WASL (WASP like actin nucleation promoting factor), Equus caballus

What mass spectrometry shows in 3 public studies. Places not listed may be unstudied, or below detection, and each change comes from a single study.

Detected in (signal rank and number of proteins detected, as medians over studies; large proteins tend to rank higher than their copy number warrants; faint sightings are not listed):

endometrium; rank 1300 of 2000 (1 study)
superficial digital flexor tendon; rank 2200 of 4600 (1 study)
common digital extensor tendon; rank 2200 of 3800 (1 study)
deep digital flexor tendon; rank 2300 of 3900 (1 study)
right atrium; rank 3200 of 4800 (1 study)